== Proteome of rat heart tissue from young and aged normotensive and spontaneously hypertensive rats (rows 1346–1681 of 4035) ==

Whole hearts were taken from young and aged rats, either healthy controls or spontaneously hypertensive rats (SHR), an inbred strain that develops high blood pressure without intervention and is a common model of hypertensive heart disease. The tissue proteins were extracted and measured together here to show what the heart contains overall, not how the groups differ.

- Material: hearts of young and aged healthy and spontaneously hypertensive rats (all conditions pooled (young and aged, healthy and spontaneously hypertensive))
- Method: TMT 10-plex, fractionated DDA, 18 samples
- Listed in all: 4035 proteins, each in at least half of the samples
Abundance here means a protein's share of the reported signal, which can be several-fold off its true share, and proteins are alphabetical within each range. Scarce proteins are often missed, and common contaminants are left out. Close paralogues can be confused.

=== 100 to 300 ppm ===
- Abhd14b – Putative protein-lysine deacylase ABHD14B
- Acaa1a – 3-ketoacyl-CoA thiolase A, peroxisomal
- Acadsb – Short/branched chain specific acyl-CoA dehydrogenase, mitochondrial
- Ahcyl1 – S-adenosylhomocysteine hydrolase-like protein 1
- Aldh16a1 – Aldehyde dehydrogenase family 16 member A1
- Alkbh3 – Alpha-ketoglutarate-dependent dioxygenase alkB homolog 3
- Aqp1 – Aquaporin-1
- Asb2 – Ankyrin repeat and SOCS box protein 2
- Asrgl1 – Isoaspartyl peptidase/L-asparaginase
- Atox1 – Copper transport protein ATOX1
- Atp1b3 – Sodium/potassium-transporting ATPase subunit beta-3
- Atp6v1c1 – V-type proton ATPase subunit C 1
- Atp6v1e1 – V-type proton ATPase subunit E 1
- Atxn10 – Ataxin-10
- Bckdk – Branched-chain alpha-ketoacid dehydrogenase kinase
- Bdh2 – Dehydrogenase/reductase SDR family member 6
- Blvra – Biliverdin reductase A
- Bsg – Basigin
- Ca1 – Carbonic anhydrase 1
- Cacybp – Calcyclin-binding protein
- Capn1 – Calpain-1 catalytic subunit
- Ccdc47 – PAT complex subunit CCDC47
- Cd1d – Antigen-presenting glycoprotein CD1d
- Cd59 – CD59 glycoprotein
- Cdnf – Cerebral dopamine neurotrophic factor
- Ciapin1 – Anamorsin
- Clta – Clathrin light chain A
- Crkl – Crk-like protein
- Csnk2a1 – Casein kinase II subunit alpha
- Csrp1 – Cysteine and glycine-rich protein 1
- Cygb – Cytoglobin
- Ddah1 – N(G),N(G)-dimethylarginine dimethylaminohydrolase 1
- Dnaja1 – DnaJ homolog subfamily A member 1
- Dut – Deoxyuridine 5'-triphosphate nucleotidohydrolase
- Echdc3 – Enoyl-CoA hydratase domain-containing protein 3, mitochondrial
- Eif2s1 – Eukaryotic translation initiation factor 2 subunit 1
- Eif3e – Eukaryotic translation initiation factor 3 subunit E
- Eif3i – Eukaryotic translation initiation factor 3 subunit I
- Ensa – Alpha-endosulfine
- Ero1a – ERO1-like protein alpha
- Erp29 – Endoplasmic reticulum resident protein 29
- Esd – S-formylglutathione hydrolase
- Etf1 – Eukaryotic peptide chain release factor subunit 1
- Exoc8 – Exocyst complex component 8
- Fabp5 – Fatty acid-binding protein 5
- Faf1 – FAS-associated factor 1
- Fam136a – Protein FAM136A
- Fmo1 – Flavin-containing monooxygenase 1
- Get3 – ATPase Get3
- Gimap4 – GTPase IMAP family member 4
- Git1 – ARF GTPase-activating protein GIT1
- Gnb2 – Guanine nucleotide-binding protein G(I)/G(S)/G(T) subunit beta-2
- Gpcpd1 – Glycerophosphocholine phosphodiesterase GPCPD1
- Gphn – Gephyrin
- Gripap1 – GRIP1-associated protein 1
- Gss – Glutathione synthetase
- Gsta3 – Glutathione S-transferase alpha-3
- H1-0 – Histone H1.0
- H2ac18 – Histone H2A type 2-A
- Hagh – Hydroxyacylglutathione hydrolase, mitochondrial
- Hspb3 – Heat shock protein beta-3
- Klc4 – Kinesin light chain 4
- Lipe – Hormone-sensitive lipase
- Lpp – Lipoma-preferred partner homolog
- Lypla1 – Acyl-protein thioesterase 1
- M6pr – Cation-dependent mannose-6-phosphate receptor
- Maip1 – m-AAA protease-interacting protein 1, mitochondrial
- Mapk12 – Mitogen-activated protein kinase 12
- Mapk9 – Mitogen-activated protein kinase 9
- Mpc1 – Mitochondrial pyruvate carrier 1
- Mrpl11 – Large ribosomal subunit protein uL11m
- Mrpl2 – Large ribosomal subunit protein uL2m
- Mrps15 – Small ribosomal subunit protein uS15m
- Mt-nd4 – NADH-ubiquinone oxidoreductase chain 4
- Mtfr1l – Mitochondrial fission regulator 1-like
- Myo1b – Unconventional myosin-Ib
- Naga – Alpha-N-acetylgalactosaminidase
- Napa – Alpha-soluble NSF attachment protein
- Naprt – Nicotinate phosphoribosyltransferase
- Ndufa11 – NADH dehydrogenase [ubiquinone] 1 alpha subcomplex subunit 11
- Ndufaf4 – NADH dehydrogenase [ubiquinone] 1 alpha subcomplex assembly factor 4
- Ndufaf5 – Arginine-hydroxylase NDUFAF5, mitochondrial
- Nmt1 – Glycylpeptide N-tetradecanoyltransferase 1
- Npm1 – Nucleophosmin
- NP_001004224.1 – B-cell receptor-associated protein 31
- NP_001004254.1 – translation initiation factor IF-2, mitochondrial
- NP_001006961.1 – mitochondrial fission process protein 1
- NP_001006986.1 – 39S ribosomal protein L13, mitochondrial
- NP_001007145.1 – perilipin-2
- NP_001008310.1 – transcription factor BTF3
- NP_001009419.1 – N-acylneuraminate cytidylyltransferase
- NP_001011950.2 – 28S ribosomal protein S29, mitochondrial
- NP_001014034.2 – probable histidine--tRNA ligase, mitochondrial
- NP_001014792.1 – importin subunit alpha-4
- NP_001020573.1 – uridine 5'-monophosphate synthase
- NP_001020794.1 – pantetheinase precursor
- NP_001029322.1 – signal recognition particle receptor subunit alpha
- NP_001030110.1 – endonuclease G, mitochondrial precursor
- NP_001032734.1 – ras-related protein Rab-2B
- NP_001034099.2 – phosphopantothenate--cysteine ligase
- NP_001035270.1 – tubulin-folding cofactor B
- NP_001041356.1 – uncharacterized protein LOC315963
- NP_001041372.1 – serine/arginine-rich splicing factor 3
- NP_001071053.1 – protein canopy homolog 2 precursor
- NP_001093999.1 – thioredoxin-related transmembrane protein 4 precursor
- NP_001094049.1 – SUMO-activating enzyme subunit 2
- NP_001094162.1 – transportin-1
- NP_001094301.1 – 26S proteasome non-ATPase regulatory subunit 8
- NP_001094371.1 – alpha-1-syntrophin
- NP_001099275.1 – thioredoxin domain-containing protein 17
- NP_001099281.1 – rab-interacting lysosomal protein
- NP_001099345.1 – coiled-coil domain-containing protein 58
- NP_001099403.1 – actin-related protein 2/3 complex subunit 3
- NP_001099509.1 – magnesium-dependent phosphatase 1
- NP_001099532.1 – 2-oxoglutarate dehydrogenase-like, mitochondrial
- NP_001099576.1 – eukaryotic translation elongation factor 1 epsilon-1
- NP_001099657.2 – splicing factor 3B subunit 3
- NP_001099796.2 – splicing factor 3B subunit 2
- NP_001099848.1 – 1-acyl-sn-glycerol-3-phosphate acyltransferase gamma
- NP_001100140.1 – complement component C8 alpha chain precursor
- NP_001100144.1 – sel1 repeat-containing protein 1
- NP_001100276.1 – glucosidase 2 subunit beta precursor
- NP_001100672.1 – hematopoietic progenitor cell antigen CD34 precursor
- NP_001100967.2 – transcription elongation factor SPT5
- NP_001101198.1 – rap1 GTPase-GDP dissociation stimulator 1
- NP_001101715.1 – integrin beta-1-binding protein 2
- NP_001101794.1 – ran-specific GTPase-activating protein
- NP_001101852.1 – coiled-coil domain-containing protein 25
- NP_001101897.1 – prefoldin subunit 1
- NP_001101963.1 – mth938 domain-containing protein
- NP_001102129.1 – dynactin subunit 3
- NP_001102310.1 – signal recognition particle 68 kDa protein
- NP_001102558.1 – zinc transporter 9
- NP_001102591.1 – signal transducing adapter molecule 1
- NP_001102869.1 – small nuclear ribonucleoprotein Sm D2
- NP_001107212.1 – septin-7 isoform b
- NP_001121019.1 – fibulin-1 precursor
- NP_001121109.1 – sorting nexin-9
- NP_001128037.1 – trafficking kinesin-binding protein 1
- NP_001129394.1 – tubulin--tyrosine ligase-like protein 12
- NP_001163814.1 – protein transport protein Sec61 subunit alpha
- NP_001166999.1 – trafficking protein particle complex subunit 10
- NP_001177997.1 – beta-sarcoglycan
- NP_001178533.1 – E3 SUMO-protein ligase RanBP2
- NP_001178585.1 – peptidyl-tRNA hydrolase ICT1, mitochondrial precursor
- NP_001178622.1 – rho GTPase-activating protein 21
- NP_001178875.2 – protein phosphatase 1 regulatory subunit 12C
- NP_001258145.2 – serine/threonine-protein kinase SIK3
- NP_001258259.1 – thioredoxin domain-containing protein 5 precursor
- NP_001258313.1 – EPM2A-interacting protein 1
- NP_001264172.1 – 40S ribosomal protein S5 isoform 1
- NP_001264231.1 – eukaryotic translation initiation factor 3 subunit F
- NP_001291463.1 – 60S ribosomal protein L26
- NP_001316065.1 – ubiquitin-conjugating enzyme E2 L3
- NP_058829.1 – thrombospondin-4 precursor
- NP_058978.2 – proteasome subunit alpha type-5
- NP_062029.2 – vitronectin precursor
- NP_072109.2 – ectonucleoside triphosphate diphosphohydrolase 1
- NP_072119.2 – cathepsin B preproprotein
- NP_075238.2 – 60S ribosomal protein L14
- NP_112314.2 – mitochondrial intermediate peptidase precursor
- NP_113817.2 – proteasome subunit beta type-4
- NP_445878.1 – splicing factor 3B subunit 1
- NP_446115.1 – versican core protein isoform 2 precursor
- NP_446332.2 – cytoplasmic dynein 1 intermediate chain 2 isoform 1
- NP_446358.2 – glutathione reductase
- NP_775462.2 – 60S ribosomal protein L13a
- Nqo1 – NAD(P)H dehydrogenase [quinone] 1
- Nsf – Vesicle-fusing ATPase
- Nudt19 – Acyl-coenzyme A diphosphatase NUDT19
- Nup93 – Nuclear pore complex protein Nup93
- Orm1 – Alpha-1-acid glycoprotein
- Osbpl1a – Oxysterol-binding protein-related protein 1
- Pak2 – Serine/threonine-protein kinase PAK 2
- Parva – Alpha-parvin
- Pcyox1 – Prenylcysteine oxidase 1
- Pde3a – cGMP-inhibited 3',5'-cyclic phosphodiesterase 3A
- Pdk4 – [Pyruvate dehydrogenase (acetyl-transferring)] kinase isozyme 4, mitochondrial
- Pdlim3 – PDZ and LIM domain protein 3
- Pelo – Protein pelota homolog
- Plbd1 – Phospholipase B-like 1
- Pnpo – Pyridoxine-5'-phosphate oxidase
- Ppp2ca – Serine/threonine-protein phosphatase 2A catalytic subunit alpha isoform
- Ppp2cb – Serine/threonine-protein phosphatase 2A catalytic subunit beta isoform
- Prep – Prolyl endopeptidase
- Prxl2b – Prostamide/prostaglandin F synthase
- Psmb1 – Proteasome subunit beta type-1
- Ptbp1 – Polypyrimidine tract-binding protein 1
- Q642A4 – UPF0598 protein C8orf82 homolog
- Rala – Ras-related protein Ral-A
- Rap1b – Ras-related protein Rap-1b
- Rbp4 – Retinol-binding protein 4
- Rpl6 – Large ribosomal subunit protein eL6
- Rpl8 – Large ribosomal subunit protein uL2
- Rps17 – Small ribosomal subunit protein eS17
- Rps28 – Small ribosomal subunit protein eS28
- Rps7 – Small ribosomal subunit protein eS7
- Sbds – Ribosome maturation protein SBDS
- Scn4b – Sodium channel regulatory subunit beta-4
- Sec13 – Protein SEC13 homolog
- Sirt5 – NAD-dependent protein deacylase sirtuin-5, mitochondrial
- Slc25a22 – Mitochondrial glutamate carrier 1
- Slc25a34 – Solute carrier family 25 member 34
- Smc1a – Structural maintenance of chromosomes protein 1A
- Snx5 – Sorting nexin-5
- Spr – Sepiapterin reductase
- Srprb – Signal recognition particle receptor subunit beta
- Srsf2 – Serine/arginine-rich splicing factor 2
- Stbd1 – Starch-binding domain-containing protein 1
- Stoml2 – Stomatin-like protein 2, mitochondrial
- Sugt1 – Protein SGT1 homolog
- Tecr – Very-long-chain enoyl-CoA reductase
- Tep1 – Telomerase protein component 1
- Timm21 – Mitochondrial import inner membrane translocase subunit Tim21
- Timm8a – Mitochondrial import inner membrane translocase subunit Tim8 A
- Tmpo – Lamina-associated polypeptide 2, isoform beta
- Tnni3k – Serine/threonine-protein kinase TNNI3K
- Tollip – Toll-interacting protein
- Tpm2 – Tropomyosin beta chain
- Tppp – Tubulin polymerization-promoting protein
- Trappc3 – Trafficking protein particle complex subunit 3
- Tsc22d4 – TSC22 domain family protein 4
- Ttr – Transthyretin
- Tuba8 – Tubulin alpha-8 chain
- Ubac1 – Ubiquitin-associated domain-containing protein 1
- Ufc1 – Ubiquitin-fold modifier-conjugating enzyme 1
- Ufl1 – E3 UFM1-protein ligase 1
- Vapb – Vesicle-associated membrane protein-associated protein B
- Vat1 – Synaptic vesicle membrane protein VAT-1 homolog
- Vps4a – Vacuolar protein sorting-associated protein 4A
- Vwa5a – von Willebrand factor A domain-containing protein 5A
- XP_001055430.4 – methionine-R-sulfoxide reductase B3 isoform X1
- XP_002727857.1 – histone deacetylase complex subunit SAP18 isoform X1
- XP_003748808.1 – isochorismatase domain-containing protein 2A
- XP_003750108.1 – myomesin-3 isoform X1
- XP_003750557.1 – 39S ribosomal protein L1, mitochondrial isoform X1
- XP_003751688.1 – heterogeneous nuclear ribonucleoprotein A0 isoform X1
- XP_003751690.1 – pterin-4-alpha-carbinolamine dehydratase 2 isoform X1
- XP_006229170.1 – nodal modulator 1 isoform X1
- XP_006229206.1 – protein arginine N-methyltransferase 1 isoform X1
- XP_006229223.1 – 60S ribosomal protein L18 isoform X1
- XP_006229502.1 – fibronectin type III and SPRY domain-containing protein 2 isoform X1
- XP_006229655.1 – host cell factor 1 isoform X1
- XP_006230588.1 – NAD-dependent protein deacetylase sirtuin-3, mitochondrial isoform X1
- XP_006230775.1 – cysteine--tRNA ligase, cytoplasmic isoform X1
- XP_006230801.1 – 39S ribosomal protein L11, mitochondrial isoform X1
- XP_006231077.1 – pre-mRNA-processing factor 19 isoform X3
- XP_006231621.1 – ADP-ribosylation factor-like protein 3 isoform X1
- XP_006232213.1 – inositol monophosphatase 1 isoform X1
- XP_006232321.1 – mitochondrial import inner membrane translocase subunit TIM14 isoform X2
- XP_006233482.1 – PDZ and LIM domain protein 5 isoform X15
- XP_006234521.1 – catenin delta-1 isoform X6
- XP_006234573.1 – protein kinase C and casein kinase substrate in neurons protein 3 isoform X1
- XP_006234591.1 – ADP-ribosylation factor GTPase-activating protein 2 isoform X1
- XP_006235277.1 – adipocyte plasma membrane-associated protein isoform X1
- XP_006236797.1 – deoxyguanosine kinase, mitochondrial isoform X2
- XP_006237287.1 – ELKS/Rab6-interacting/CAST family member 1 isoform X2
- XP_006237867.1 – 39S ribosomal protein L15, mitochondrial isoform X1
- XP_006238561.1 – nardilysin isoform X1
- XP_006238843.1 – CTP synthase 1 isoform X1
- XP_006239005.1 – syncoilin isoform X1
- XP_006239149.1 – protein 4.1 isoform X3
- XP_006239759.1 – prolyl endopeptidase-like isoform X1
- XP_006240000.1 – UMP-CMP kinase 2, mitochondrial isoform X1
- XP_006240139.1 – striatin-3 isoform X3
- XP_006240311.1 – C-1-tetrahydrofolate synthase, cytoplasmic isoform X1
- XP_006240521.1 – fibulin-5 isoform X1
- XP_006240821.1 – coenzyme Q-binding protein COQ10 homolog A, mitochondrial isoform X1
- XP_006241060.1 – small glutamine-rich tetratricopeptide repeat-containing protein alpha isoform X1
- XP_006241493.1 – ubiquitin carboxyl-terminal hydrolase 15 isoform X1
- XP_006241697.1 – protein FAM49B isoform X2
- XP_006242446.1 – heterogeneous nuclear ribonucleoprotein A1 isoform X1
- XP_006243672.1 – nicotinamide/nicotinic acid mononucleotide adenylyltransferase 3 isoform X1
- XP_006243696.1 – serine/threonine-protein phosphatase 2A regulatory subunit B'' subunit alpha isoform X2
- XP_006243961.1 – CLIP-associating protein 2 isoform X1
- XP_006244263.1 – probable leucine--tRNA ligase, mitochondrial isoform X1
- XP_006244354.1 – far upstream element-binding protein 2 isoform X1
- XP_006244377.1 – MICOS complex subunit MIC13 isoform X2
- XP_006246954.1 – pre-mRNA-processing-splicing factor 8 isoform X1
- XP_006247338.1 – bifunctional coenzyme A synthase isoform X1
- XP_006247689.1 – intercellular adhesion molecule 2 isoform X1
- XP_006247969.1 – fructosamine-3-kinase isoform X1
- XP_006248665.1 – catechol O-methyltransferase isoform X1
- XP_006249160.1 – huntingtin-interacting protein 1 isoform X2
- XP_006249519.1 – paxillin isoform X1
- XP_006251691.1 – AP-3 complex subunit mu-1 isoform X1
- XP_006252054.1 – epimerase family protein SDR39U1 isoform X1
- XP_006252304.1 – vinexin isoform X1
- XP_006253245.1 – pericentriolar material 1 protein isoform X1
- XP_006254778.1 – sorting nexin-2 isoform X1
- XP_006254800.1 – glutaredoxin-like protein C5orf63 homolog isoform X1
- XP_006254889.1 – thioredoxin-like protein 1 isoform X1
- XP_006255693.1 – probable D-lactate dehydrogenase, mitochondrial isoform X1
- XP_006256204.1 – mitogen-activated protein kinase 14 isoform X1
- XP_006256449.1 – LIM and senescent cell antigen-like-containing domain protein 1 isoform X4
- XP_006257140.2 – sorting nexin-12 isoform X1
- XP_008758350.1 – serine/threonine-protein phosphatase 6 regulatory subunit 3 isoform X6
- XP_008759883.1 – endophilin-B2 isoform X2
- XP_008761604.1 – liprin-beta-1 isoform X1
- XP_008762057.1 – LOW QUALITY PROTEIN: protein PRRC2C-like isoform X1
- XP_008762705.1 – myotubularin isoform X1
- XP_008762815.1 – phosphatidate phosphatase LPIN1 isoform X1
- XP_008763106.1 – papilin isoform X1
- XP_008763231.2 – extended synaptotagmin-2 isoform X1
- XP_008764371.1 – porphobilinogen deaminase isoform X4
- XP_008765768.1 – nucleophosmin isoform X1
- XP_008766490.1 – microtubule-associated protein tau isoform X1
- XP_008767740.1 – CLIP-associating protein 1 isoform X1
- XP_008768709.1 – calcium/calmodulin-dependent protein kinase type II subunit gamma isoform X1
- XP_008768952.1 – serine/threonine-protein phosphatase 2A 55 kDa regulatory subunit B alpha isoform isoform X1
- XP_008769245.1 – DCC-interacting protein 13-alpha isoform X1
- XP_008770543.1 – guanine nucleotide-binding protein G(o) subunit alpha isoform X1
- XP_008771020.1 – ATP-dependent 6-phosphofructokinase, liver type isoform X1
- XP_017444197.1 – protein O-GlcNAcase isoform X1
- XP_017444518.1 – methylmalonyl-CoA epimerase, mitochondrial isoform X1
- XP_017444839.1 – vasodilator-stimulated phosphoprotein isoform X1
- XP_017446047.1 – 60S ribosomal protein L21
- XP_017446152.1 – muscleblind-like protein 1 isoform X3
- XP_017446279.1 – serine/threonine-protein kinase TNNI3K isoform X1
- XP_017447096.1 – RNA-binding protein Raly isoform X1
- XP_017447821.1 – integrin alpha-V isoform X1
- XP_017449587.1 – acylphosphatase-1 isoform X1
- XP_017449623.1 – ankyrin repeat and MYND domain-containing protein 2 isoform X1
- XP_017450878.1 – LOW QUALITY PROTEIN: epiplakin
- XP_017450956.1 – filamin-A-interacting protein 1 isoform X1
- XP_017451347.1 – golgin subfamily A member 4 isoform X9
- XP_017451775.1 – peptidyl-glycine alpha-amidating monooxygenase isoform X1
- XP_017454026.1 – TP53-regulated inhibitor of apoptosis 1
- XP_017454523.1 – LOW QUALITY PROTEIN: melanoma inhibitory activity protein 3 isoform X1
- XP_017455922.1 – voltage-dependent L-type calcium channel subunit beta-2 isoform X1
- XP_017455958.1 – PDZ and LIM domain protein 7 isoform X2
- XP_017456292.1 – FH1/FH2 domain-containing protein 3 isoform X1
- XP_017456478.1 – LIM and senescent cell antigen-like-containing domain protein 2 isoform X1
- XP_017456640.1 – peroxisomal biogenesis factor 19 isoform X1
- XP_213639.6 – very large A-kinase anchor protein
- Ywhaq – 14-3-3 protein theta